CHLRE_06g265800v5 (Large ribosomal subunit protein bL28c), Chlamydomonas reinhardtii

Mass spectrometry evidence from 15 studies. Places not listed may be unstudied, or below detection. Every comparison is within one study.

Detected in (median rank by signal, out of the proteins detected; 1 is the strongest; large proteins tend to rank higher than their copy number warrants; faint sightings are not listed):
• cultured cells	no. 370 of 2600 (12 studies, middle half 300 to 620)

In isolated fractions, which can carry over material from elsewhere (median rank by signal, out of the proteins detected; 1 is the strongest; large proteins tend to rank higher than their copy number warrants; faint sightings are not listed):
• culture medium	no. 57 of 450 (1 study)
• cultured cells, thylakoids	no. 470 of 2200 (1 study)

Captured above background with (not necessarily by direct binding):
• uL5c-HA pull-down vs untagged control, both at 25 °C [anti-HA pull-downs of plastid ribosomes (uL5c-HA) from Chlamydomonas reinhardtii CC-1690 cells vs anti-HA pull-downs from Chlamydomonas reinhardtii CC-1690 cells without HA-tagged protein]: 38-fold (n=3)
• uL5c-HA pull-down vs untagged control, both after 180 min at 40 °C [anti-HA pull-downs of plastid ribosomes (uL5c-HA) from Chlamydomonas reinhardtii CC-1690 cells vs anti-HA pull-downs from Chlamydomonas reinhardtii CC-1690 cells without HA-tagged protein]: 18-fold (n=3)